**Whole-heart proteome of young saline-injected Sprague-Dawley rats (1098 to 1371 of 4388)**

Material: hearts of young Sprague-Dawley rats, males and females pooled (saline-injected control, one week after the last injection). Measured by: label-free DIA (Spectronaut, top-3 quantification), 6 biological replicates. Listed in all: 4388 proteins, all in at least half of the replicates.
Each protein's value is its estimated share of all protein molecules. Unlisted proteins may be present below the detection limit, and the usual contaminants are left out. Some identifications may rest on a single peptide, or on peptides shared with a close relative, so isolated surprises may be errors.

Mdp1 (Magnesium-dependent phosphatase 1): 65 ppm; Ap2b1 (AP-2 complex subunit beta): 65 ppm; Psmd2 (26S proteasome non-ATPase regulatory subunit 2): 65 ppm; Rps27 (Small ribosomal subunit protein eS27): 64 ppm; Rps17 (Small ribosomal subunit protein eS17): 64 ppm; Acadsb (Short/branched chain specific acyl-CoA dehydrogenase, mitochondrial): 64 ppm; Twf2 (Twinfilin actin-binding protein 2): 64 ppm; Kif5b (Kinesin-1 heavy chain): 64 ppm; Nosip (Nitric oxide synthase-interacting protein): 64 ppm; Luc7l2 (RNA-binding protein Luc7-like): 64 ppm; Ahnak2: 63 ppm.
Ppm1b (protein-serine/threonine phosphatase): 63 ppm; Lsm3 (U6 snRNA-associated Sm-like protein LSm3): 63 ppm; Ctnna3 (Catenin alpha 3): 63 ppm; Cpq (Carboxypeptidase Q): 63 ppm; Tppp3 (Tubulin polymerization-promoting protein family member 3): 63 ppm; Psmb7: 63 ppm; Sptbn2 (Spectrin beta chain): 63 ppm; Sar1b (Small COPII coat GTPase SAR1B): 63 ppm; Arpc5l: 63 ppm; Macroh2a1 (Core histone macro-H2A.1): 63 ppm; Reep5 (Receptor expression-enhancing protein 5): 62 ppm.
Ldhd (Probable D-lactate dehydrogenase, mitochondrial): 62 ppm; Gpx4: 62 ppm; Nampt (Nicotinamide phosphoribosyltransferase): 62 ppm; Ubl3 (Ubiquitin-like protein 3): 62 ppm; Diablol1 (Diablo IAP-binding mitochondrial protein): 62 ppm; Vps29 (Vacuolar protein sorting-associated protein 29): 62 ppm; Chdh (Choline dehydrogenase, mitochondrial): 62 ppm, detected in 4 of 6; Pmpcb (Mitochondrial-processing peptidase subunit beta): 62 ppm; Ppp3ca (Protein phosphatase 3 catalytic subunit alpha): 61 ppm; Septin3 (Neuronal-specific septin-3): 61 ppm; F13a1 (Coagulation factor XIII A chain): 61 ppm.
Apeh (Acylamino-acid-releasing enzyme): 61 ppm; A0A0G2K290: 61 ppm; Sh3glb1: 61 ppm; Cluh (Clustered mitochondria protein homolog): 61 ppm; Ddost (Dolichyl-diphosphooligosaccharide--protein glycosyltransferase 48 kDa subunit): 61 ppm; A0A0G2JUY4: 61 ppm; Actr1a (Alpha-centractin): 61 ppm; Dync1i2 (Cytoplasmic dynein 1 intermediate chain 2): 61 ppm; Tango2 (Transport and golgi organization 2 homolog): 61 ppm; Ptma (Prothymosin alpha): 61 ppm; Mcee (Methylmalonyl CoA epimerase): 60 ppm.
Dars1 (Aspartate--tRNA ligase, cytoplasmic): 60 ppm; Kng1 (Kininogen-1): 60 ppm; Tfam (Transcription factor A, mitochondrial): 60 ppm; Cltb (Clathrin light chain B): 60 ppm; Dynlrb1 (Dynein light chain roadblock-type 1): 60 ppm; Ppp1r12a (Protein phosphatase 1 regulatory subunit): 60 ppm; Ptk2 (Focal adhesion kinase 1): 60 ppm; Memo1 (Protein MEMO1): 60 ppm; Hspa12b (Heat shock protein family A (Hsp70) member 12B): 60 ppm; Akr1c9 (3-alpha-hydroxysteroid dehydrogenase): 60 ppm; Epb41 (Protein 4.1): 59 ppm.
Ppp1r12b (Protein phosphatase 1 regulatory subunit): 59 ppm; Serpina3m (Serpin family A member 3M): 59 ppm; Map6 (Microtubule-associated protein 6): 59 ppm; Mt-nd1 (NADH-ubiquinone oxidoreductase chain 1): 59 ppm; Mrpl3 (Large ribosomal subunit protein uL3m): 59 ppm; Acot9 (Acyl-CoA thioesterase 9): 59 ppm; LOC100365839 (Small ribosomal subunit protein eS1): 59 ppm; Ap1m1 (AP-1 complex subunit mu-1): 59 ppm; Elavl1 (ELAV-like protein 1): 59 ppm; Hars1 (Histidine--tRNA ligase, cytoplasmic): 59 ppm; Vapb (Vesicle-associated membrane protein-associated protein B): 59 ppm.
Obscn: 59 ppm; Serpina4 (Kallistatin): 59 ppm; Ide (Insulin-degrading enzyme): 58 ppm; Pgm2 (Phosphoglucomutase 2): 58 ppm; C4b (Complement C4B): 58 ppm; Arpc1a (Actin-related protein 2/3 complex subunit 1A): 58 ppm; Tex11: 58 ppm; Aldh7a1 (Alpha-aminoadipic semialdehyde dehydrogenase): 58 ppm; Itgb1 (Integrin beta): 58 ppm; Cse1l (Exportin-2): 58 ppm; Snrpg (Small nuclear ribonucleoprotein G): 58 ppm.
Psmd3: 58 ppm; Pa2g4 (Proliferation-associated protein 2G4): 58 ppm; Qki (KH domain-containing RNA-binding protein QKI): 58 ppm; Nap1l1 (Nucleosome assembly protein 1-like 1): 58 ppm; Eprs1 (Bifunctional glutamate/proline--tRNA ligase): 58 ppm; Stat5b (Signal transducer and activator of transcription): 58 ppm; Apoa2 (Apolipoprotein A-II): 58 ppm; Xpnpep1 (X-prolyl aminopeptidase 1): 58 ppm; AABR07067762.1 (Glycine cleavage system H protein): 58 ppm; Eif4b (Eukaryotic translation initiation factor 4B): 57 ppm; G3bp1 (Ras GTPase-activating protein-binding protein 1): 57 ppm.
Pacsin3 (Protein kinase C and casein kinase substrate in neurons 3): 57 ppm; Hrc (Histidine rich calcium binding protein): 57 ppm; Rap1a (Ras-related protein Rap-1A): 57 ppm; Kars1 (Lysine--tRNA ligase): 57 ppm; Ppp2r2a (Serine/threonine-protein phosphatase 2A 55 kDa regulatory subunit B alpha isoform): 57 ppm; L2hgdh (L-2-hydroxyglutarate dehydrogenase, mitochondrial): 57 ppm; Pyroxd2 (Pyridine nucleotide-disulfide oxidoreductase domain-containing protein 2): 57 ppm; Ddr1: 56 ppm; Crocc (Ciliary rootlet coiled-coil, rootletin): 56 ppm; Rtraf (RNA transcription, translation and transport factor protein): 56 ppm; Psmb4 (Proteasome subunit beta type-4): 56 ppm.
Pfdn2 (Prefoldin subunit 2): 56 ppm; Ube2m: 56 ppm; Aars1 (Alanine--tRNA ligase, cytoplasmic): 56 ppm; Sugt1 (Protein SGT1 homolog): 56 ppm; Nap1l4 (Nucleosome assembly protein 1-like 4): 56 ppm; Efhd2 (EF-hand domain-containing protein D2): 56 ppm; Vps25 (Vacuolar protein-sorting-associated protein 25): 56 ppm; Ndufaf3 (NADH dehydrogenase [ubiquinone] 1 alpha subcomplex assembly factor 3): 56 ppm; Cep250 (Centrosomal protein 250): 56 ppm; Ptpa (Serine/threonine-protein phosphatase 2A activator): 56 ppm; Tom1 (Target of myb1 homolog (Chicken)): 56 ppm.
Pcyt2 (Ethanolamine-phosphate cytidylyltransferase): 55 ppm; Trappc3 (Trafficking protein particle complex subunit 3): 55 ppm; Prkar2a (cAMP-dependent protein kinase type II-alpha regulatory subunit): 55 ppm; Rrad (GTP-binding protein): 55 ppm; Col18a1 (Collagen type XVIII alpha 1 chain): 55 ppm; Cmah (Cytidine monophospho-N-acetylneuraminic acid hydroxylase): 55 ppm; Gart (Trifunctional purine biosynthetic protein adenosine-3): 55 ppm; A0A0G2KB77: 55 ppm; Myh14 (Myosin heavy chain 14): 55 ppm; Dazap1 (DAZ-associated protein 1): 55 ppm; Ttc38 (Tetratricopeptide repeat protein 38): 55 ppm.
Pafah1b1 (Platelet-activating factor acetylhydrolase IB subunit alpha): 55 ppm; Trim55 (Tripartite motif-containing protein 55): 55 ppm; Ube2d3 (Ubiquitin-conjugating enzyme E2D 2): 55 ppm; Tap2: 55 ppm; Stmn1: 55 ppm; Clpp (ATP-dependent Clp protease proteolytic subunit): 55 ppm; Timm8b (Mitochondrial import inner membrane translocase subunit Tim8 B): 55 ppm; M0R816: 55 ppm; Mapt (Microtubule-associated protein): 54 ppm; Sccpdh (Saccharopine dehydrogenase-like oxidoreductase): 54 ppm; Timm9 (Mitochondrial import inner membrane translocase subunit Tim9): 54 ppm.
Matr3 (Matrin-3): 54 ppm; Cast (Calpastatin): 54 ppm; Cap1 (Adenylyl cyclase-associated protein 1): 53 ppm; Iars1 (Isoleucine--tRNA ligase, cytoplasmic): 53 ppm; Rab10 (small monomeric GTPase): 53 ppm; Dync1i2: 53 ppm; Xdh (Xanthine dehydrogenase/oxidase): 53 ppm; Eif2s3 (Eukaryotic translation initiation factor 2 subunit 3, X-linked): 53 ppm; Ank1 (Ankyrin 1): 53 ppm; Tpd52l1 (TPD52 like 1): 53 ppm; Add1 (Alpha-adducin): 53 ppm.
Lztfl1 (Leucine zipper transcription factor-like protein 1): 53 ppm, detected in 4 of 6; Kank2 (KN motif and ankyrin repeat domain-containing protein 2): 53 ppm; LOC681355: 52 ppm; Trappc6b (Trafficking protein particle complex subunit 6B): 52 ppm; Srsf4 (Serine and arginine rich splicing factor 4): 52 ppm; Nutf2 (Nuclear transport factor 2): 52 ppm; Skp1 (S-phase kinase-associated protein 1): 52 ppm; Eif5 (Eukaryotic translation initiation factor 5): 52 ppm; M0RAV0: 52 ppm; Rpl6-ps1: 52 ppm; Tmem65 (RGD1563224 protein): 52 ppm.
Atp1a2 (Sodium/potassium-transporting ATPase subunit alpha-2): 52 ppm; Fkbp4 (Peptidyl-prolyl cis-trans isomerase FKBP4): 52 ppm; Hyou1 (Hypoxia up-regulated protein 1): 52 ppm; Gnb2 (Guanine nucleotide-binding protein G(I)/G(S)/G(T) subunit beta-2): 52 ppm; Abcf1 (ATP-binding cassette sub-family F member 1): 52 ppm; Txndc5 (Thioredoxin domain-containing protein 5): 52 ppm; Sub1 (Activated RNA polymerase II transcriptional coactivator p15): 51 ppm; Purb: 51 ppm; Gars1 (Glycine--tRNA ligase): 51 ppm; Akr1c1 (Aldo-keto reductase family 1, member C1): 51 ppm; Ptpn11 (Tyrosine-protein phosphatase non-receptor type 11): 51 ppm.
Pcbp4: 51 ppm; Set: 51 ppm; Reep6 (Receptor expression-enhancing protein 6): 51 ppm; Gspt1 (G1 to S phase transition 1): 51 ppm; Hhatl (Hedgehog acyltransferase-like): 51 ppm; Camk2a (Calcium/calmodulin-dependent protein kinase type II subunit alpha): 51 ppm; Rtn4 (Reticulon): 51 ppm; Rpl19 (Large ribosomal subunit protein eL19): 51 ppm; Ezr (Ezrin): 51 ppm; Fahd1 (Oxaloacetate tautomerase FAHD1, mitochondrial): 51 ppm; Lin7c (Protein lin-7 homolog C): 51 ppm.
Rpl9 (Large ribosomal subunit protein uL6): 51 ppm; Ufd1 (Ubiquitin recognition factor in ER-associated degradation protein 1): 51 ppm; Rtca (RNA 3'-terminal phosphate cyclase): 50 ppm; Pcbd2 (Thioredoxin domain containing 15): 50 ppm; Cep76 (Centrosomal protein of 76 kDa): 50 ppm; Pc (Pyruvate carboxylase, mitochondrial): 50 ppm; Eif3b (Eukaryotic translation initiation factor 3 subunit B): 50 ppm; Itih2 (Inter-alpha-trypsin inhibitor heavy chain 2): 50 ppm; Cox7a1 (Calpain, small subunit 1): 50 ppm; Abhd14b (Putative protein-lysine deacylase ABHD14B): 50 ppm; Romo1 (Reactive oxygen species modulator 1): 50 ppm.
Snrpb (Small nuclear ribonucleoprotein-associated protein B): 50 ppm; Bpnt1 (3'(2'),5'-bisphosphate nucleotidase 1): 50 ppm; Snrpd2 (Small nuclear ribonucleoprotein Sm D2): 50 ppm; Psmd13 (26S proteasome non-ATPase regulatory subunit 13): 50 ppm; Eif3a (Eukaryotic translation initiation factor 3 subunit A): 50 ppm; Rbpms (RNA-binding protein with multiple splicing): 50 ppm; Eif4a3 (Eukaryotic initiation factor 4A-III): 50 ppm; Cdnf (Cerebral dopamine neurotrophic factor): 50 ppm; Pdlim7 (PDZ and LIM domain protein 7): 50 ppm; Gcsh (Glycine cleavage system H protein, mitochondrial): 50 ppm; Isoc2b (Isochorismatase domain containing 2b): 50 ppm.
Plin3: 50 ppm; Ca3 (Carbonic anhydrase 3): 50 ppm; Thop1 (Thimet oligopeptidase): 50 ppm; Dhx15 (RNA helicase): 50 ppm; Lmod2 (Leiomodin-2): 49 ppm; Pam (Peptidylglycine alpha-amidating monooxygenase): 49 ppm; Serpina3c (Serine (or cysteine) proteinase inhibitor, clade A, member 3C): 49 ppm; Cmc1 (C-x(9)-C motif containing 1): 49 ppm; Gnb3 (Guanine nucleotide-binding protein G(I)/G(S)/G(T) subunit beta-3): 49 ppm; Itih1 (Inter-alpha-trypsin inhibitor heavy chain H1): 49 ppm; Cfi (Complement factor I): 49 ppm.
Lnpep (Leucyl-cystinyl aminopeptidase): 49 ppm; Eif4e (Eukaryotic translation initiation factor 4E): 49 ppm; Sirt5 (NAD-dependent protein deacylase sirtuin-5, mitochondrial): 49 ppm; Klhl41 (Kelch-like protein 41): 49 ppm; Psmd8 (26S proteasome non-ATPase regulatory subunit 8): 49 ppm; Palmd (Palmdelphin): 49 ppm; Tjp1 (Tight junction protein ZO-1): 49 ppm; Arpc5 (Actin-related protein 2/3 complex subunit 5): 49 ppm; Echdc3 (Enoyl-CoA hydratase domain-containing protein 3, mitochondrial): 49 ppm; Plpbp (Pyridoxal phosphate homeostasis protein): 49 ppm; Letm1 (Mitochondrial proton/calcium exchanger protein): 49 ppm.
Acaa1b: 49 ppm; Pex1 (Peroxisomal ATPase PEX1): 49 ppm; Rnpep (Aminopeptidase B): 49 ppm; Eif3c (Eukaryotic translation initiation factor 3 subunit C): 49 ppm; Ppp2ca (Serine/threonine-protein phosphatase 2A catalytic subunit alpha isoform): 49 ppm; Rbmx (RNA-binding motif protein, X chromosome): 49 ppm; Psmd14: 49 ppm; Cops4 (COP9 signalosome complex subunit 4): 49 ppm; Mt-nd4 (NADH-ubiquinone oxidoreductase chain 4): 49 ppm; Blmh (Bleomycin hydrolase): 48 ppm; Tpm1: 48 ppm.
Prkaa2 (5'-AMP-activated protein kinase catalytic subunit alpha-2): 48 ppm; Rps5 (Small ribosomal subunit protein uS7): 48 ppm; Tmem65: 48 ppm; Vti1b (Vesicle transport through interaction with t-SNAREs homolog 1B): 48 ppm; Myzap (Myocardial zonula adherens protein): 48 ppm; Arl6ip5 (PRA1 family protein): 48 ppm; Dnajb4 (DnaJ heat shock protein family (Hsp40) member B4): 48 ppm; Ctsl (Cathepsin L): 48 ppm; Sept9 (Septin-9): 48 ppm; Psmd9: 48 ppm; Isoc2 (Isochorismatase domain-containing protein 2): 48 ppm.
Hp1bp3 (Heterochromatin protein 1-binding protein 3): 48 ppm; Isoc1 (Isochorismatase domain-containing protein 1): 48 ppm; Psmd5 (26S proteasome non-ATPase regulatory subunit 5): 48 ppm; Stmn1 (Stathmin): 48 ppm; Them4 (Acyl-coenzyme A thioesterase THEM4): 48 ppm; H1-5 (Histone H1.5): 48 ppm; Bckdk (Branched-chain alpha-ketoacid dehydrogenase kinase): 48 ppm; Sec61b: 47 ppm; Fam161b (FAM161 centrosomal protein B): 47 ppm; Rpl36a (Large ribosomal subunit protein eL42): 47 ppm; Wars1 (Tryptophan--tRNA ligase, cytoplasmic): 47 ppm.
Cul5 (Cullin-5): 47 ppm; Fscn1 (Fascin): 47 ppm; Gnai2 (Guanine nucleotide-binding protein G(i) subunit alpha-2): 47 ppm; Pdcd6ip (Programmed cell death 6-interacting protein): 47 ppm; Ctnnd1 (Catenin delta 1): 47 ppm; Rock2 (Rho-associated protein kinase): 47 ppm; Nudt3 (Diphosphoinositol polyphosphate phosphohydrolase 1): 47 ppm; Sfnl1 (Similar to 14-3-3 protein sigma): 47 ppm; Vtn (Vitronectin): 47 ppm; Gbp7 (Guanylate binding protein 7): 47 ppm; Rad23b (UV excision repair protein RAD23 homolog B): 47 ppm.
Vapa (Vesicle-associated membrane protein-associated protein A): 47 ppm; Art3 (NAD(P)(+)--arginine ADP-ribosyltransferase): 47 ppm; Acox1 (Acyl-coenzyme A oxidase): 47 ppm; Rpl35a (Large ribosomal subunit protein eL33): 46 ppm; Nup85 (Nuclear pore complex protein Nup85): 46 ppm; Erp29 (Endoplasmic reticulum resident protein 29): 46 ppm; Psmc1 (26S proteasome regulatory subunit 4): 46 ppm; Mrps18a (Mitochondrial ribosomal protein S18A): 46 ppm; Marcks (Myristoylated alanine-rich C-kinase substrate): 46 ppm; rCG_63708: 46 ppm.